**Proteome of mock-infected primary human bladder urothelial cells at 24 hours [1-227 of 7509]**

Primary human urothelial cells from the bladder, one of the natural sites of BK polyomavirus persistence, were grown in urothelial growth medium and mock infected. They were harvested 24 hours later as an uninfected baseline for a time course of viral infection. Whole-cell lysates were measured by tandem mass tag labelling with MS3 quantification.

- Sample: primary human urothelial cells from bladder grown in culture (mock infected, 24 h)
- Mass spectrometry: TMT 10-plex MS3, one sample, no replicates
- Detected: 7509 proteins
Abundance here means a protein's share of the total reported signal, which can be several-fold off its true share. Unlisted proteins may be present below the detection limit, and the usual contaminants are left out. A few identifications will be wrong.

1. AHNAK | 8800 ppm
2. PLEC | 7700 ppm
3. MYH9 | 5100 ppm
4. FLNB | 4500 ppm
5. FLNA | 3800 ppm
6. EEF1A1 | 3200 ppm
7. EEF2 | 3100 ppm
8. ACTA2 | 2800 ppm
9. ENO1 | 2700 ppm
10. HSP90AA1 | 2600 ppm
11. HSPA5 | 2600 ppm
12. DYNC1H1 | 2500 ppm
13. PKM | 2500 ppm
14. SFN | 2400 ppm
15. EPPK1 | 2300 ppm
16. ANXA1 | 2300 ppm
17. SPTAN1 | 2300 ppm
18. PGK1 | 2200 ppm
19. GAPDH | 2200 ppm
20. HSPD1 | 2200 ppm
21. SPTBN1 | 2100 ppm
22. HSP90B1 | 2100 ppm
23. CALR | 2000 ppm
24. MAP4 | 1800 ppm
25. HSPA8 | 1800 ppm
26. ACTN1 | 1700 ppm
27. TAGLN2 | 1700 ppm
28. HNRNPM | 1700 ppm
29. TUBA1C | 1700 ppm
30. TLN1 | 1700 ppm
31. FASN | 1600 ppm
32. EPRS1 | 1600 ppm
33. VCL | 1600 ppm
34. TUBB3 | 1600 ppm
35. MACF1 | 1600 ppm
36. IQGAP1 | 1500 ppm
37. PA2G4 | 1500 ppm
38. EIF3A | 1500 ppm
39. CCT8 | 1500 ppm
40. PRKDC | 1500 ppm
41. FABP5 | 1400 ppm
42. VCP | 1400 ppm
43. ALDOA | 1400 ppm
44. MYH10 | 1400 ppm
45. HSP90AB1 | 1400 ppm
46. PLS3 | 1400 ppm
47. DST | 1300 ppm
48. LMNA | 1300 ppm
49. CAST | 1300 ppm
50. CCT2 | 1300 ppm
51. THBS1 | 1300 ppm
52. EZR | 1300 ppm
53. LDHA | 1300 ppm
54. RANBP2 | 1300 ppm
55. ATP2A2 | 1300 ppm
56. YWHAE | 1300 ppm
57. CLTC | 1200 ppm
58. P4HB | 1200 ppm
59. HSPA4 | 1200 ppm
60. PDIA4 | 1200 ppm
61. CCT5 | 1200 ppm
62. GSTP1 | 1200 ppm
63. PSMD1 | 1200 ppm
64. EEF1A2 | 1200 ppm
65. HSPA9 | 1200 ppm
66. PDIA3 | 1200 ppm
67. PYGL | 1200 ppm
68. ACTN4 | 1100 ppm
69. LIMA1 | 1100 ppm
70. POTEE | 1100 ppm
71. CCT6A | 1100 ppm
72. EIF4G1 | 1100 ppm
73. HSPB1 | 1100 ppm
74. TPR | 1100 ppm
75. SERPINB5 | 1100 ppm
76. PPL | 1100 ppm
77. HIST1H2BN | 1100 ppm
78. LRPPRC | 1100 ppm
79. STIP1 | 1000 ppm
80. NPM1 | 1000 ppm
81. PFN1 | 1000 ppm
82. AARS1 | 1000 ppm
83. ACLY | 1000 ppm
84. AHNAK2 | 1000 ppm
85. FKBP4 | 990 ppm
86. ALDH1A3 | 990 ppm
87. LAMC2 | 990 ppm
88. GCN1 | 990 ppm
89. CAP1 | 980 ppm
90. CCT3 | 980 ppm
91. RPL5 | 980 ppm
92. FABP4 | 980 ppm
93. PYGB | 960 ppm
94. ILF3 | 960 ppm
95. SEPTIN9 | 960 ppm
96. CKAP5 | 960 ppm
97. HDLBP | 960 ppm
98. COPA | 960 ppm
99. ATP5F1A | 950 ppm
100. TKT | 950 ppm
101. TUBB4B | 950 ppm
102. MSN | 940 ppm
103. LAMA3 | 930 ppm
104. NCL | 930 ppm
105. CFL1 | 930 ppm
106. S100A11 | 910 ppm
107. H4C1 | 910 ppm
108. CCT7 | 900 ppm
109. CANX | 900 ppm
110. CCT4 | 900 ppm
111. NME1-NME2 | 900 ppm
112. CALD1 | 900 ppm
113. HNRNPA1 | 890 ppm
114. TRIM29 | 890 ppm
115. GOLGB1 | 890 ppm
116. PPIA | 880 ppm
117. FSCN1 | 870 ppm
118. YWHAZ | 870 ppm
119. TPI1 | 870 ppm
120. VIM | 870 ppm
121. MYO1B | 850 ppm
122. GPI | 840 ppm
123. KTN1 | 840 ppm
124. NAA15 | 840 ppm
125. LAMB3 | 840 ppm
126. PFKP | 840 ppm
127. IDH1 | 840 ppm
128. IARS1 | 830 ppm
129. RPL3 | 830 ppm
130. LDHB | 810 ppm
131. UBA6 | 810 ppm
132. SFPQ | 790 ppm
133. EEA1 | 790 ppm
134. UBR4 | 790 ppm
135. SLK | 790 ppm
136. PRPF8 | 780 ppm
137. PRRC2C | 780 ppm
138. RPS3 | 780 ppm
139. HUWE1 | 770 ppm
140. LARS1 | 770 ppm
141. HYOU1 | 770 ppm
142. TARS1 | 770 ppm
143. RPS2 | 760 ppm
144. GOLGA4 | 760 ppm
145. ATP5F1B | 760 ppm
146. ITGB4 | 750 ppm
147. HNRNPA2B1 | 750 ppm
148. TPT1 | 750 ppm
149. PABPC4 | 750 ppm
150. ACTB | 750 ppm
151. XRCC5 | 750 ppm
152. S100A6 | 740 ppm
153. ATIC | 740 ppm
154. PGAM1 | 740 ppm
155. RPS3A | 740 ppm
156. EIF5B | 730 ppm
157. HADHA | 730 ppm
158. DHX9 | 730 ppm
159. PCNA | 730 ppm
160. HNRNPU | 720 ppm
161. RRBP1 | 720 ppm
162. TUBA1B | 720 ppm
163. UBA1 | 710 ppm
164. DCTN1 | 710 ppm
165. RARS1 | 710 ppm
166. IMMT | 710 ppm
167. XRCC6 | 710 ppm
168. MATR3 | 710 ppm
169. GARS1 | 700 ppm
170. PSMD2 | 690 ppm
171. GART | 690 ppm
172. PDCD6IP | 690 ppm
173. ANXA2 | 690 ppm
174. PRDX1 | 680 ppm
175. TPM1 | 680 ppm
176. CRYBG1 | 680 ppm
177. FLII | 680 ppm
178. COPB2 | 680 ppm
179. EVPL | 670 ppm
180. MDH2 | 670 ppm
181. TES | 660 ppm
182. RPL4 | 660 ppm
183. COPB1 | 660 ppm
184. PSMC3 | 650 ppm
185. NUMA1 | 650 ppm
186. SARS | 650 ppm
187. PSMD14 | 650 ppm
188. HNRNPL | 650 ppm
189. HNRNPK | 650 ppm
190. TNKS1BP1 | 650 ppm
191. AHCY | 650 ppm
192. SND1 | 640 ppm
193. PHGDH | 640 ppm
194. CAND1 | 640 ppm
195. NONO | 640 ppm
196. ASNS | 630 ppm
197. SLC3A2 | 630 ppm
198. CTNND1 | 620 ppm
199. CAD | 620 ppm
200. TCP1 | 620 ppm
201. VARS1 | 620 ppm
202. LUZP1 | 620 ppm
203. TRIM28 | 610 ppm
204. MKI67 | 610 ppm
205. PDLIM1 | 610 ppm
206. IFI16 | 610 ppm
207. SMC1A | 610 ppm
208. AK2 | 600 ppm
209. MYBBP1A | 600 ppm
210. IGF2R | 600 ppm
211. RPS27A | 600 ppm
212. NPEPPS | 590 ppm
213. HADHB | 590 ppm
214. CSDE1 | 590 ppm
215. USP9X | 590 ppm
216. SNRNP200 | 590 ppm
217. USP7 | 580 ppm
218. ATP1A1 | 580 ppm
219. GSPT1 | 580 ppm
220. EIF4A1 | 580 ppm
221. SYNE2 | 580 ppm
222. TAGLN | 580 ppm
223. NOP56 | 580 ppm
224. CHD4 | 580 ppm
225. COL17A1 | 580 ppm
226. SYNCRIP | 580 ppm
227. TJP1 | 570 ppm

The most abundant proteins are large cytoskeletal and cell-adhesion scaffolds such as AHNAK, plectin, non-muscle myosin-9 and filamins, alongside glycolytic enzymes and chaperones. Epithelial proteins such as 14-3-3 sigma (SFN), epiplakin, annexin A1 and FABP5 also rank high, in keeping with a urothelial origin. The entry for aortic smooth muscle actin may largely collect peptides shared by all actin isoforms.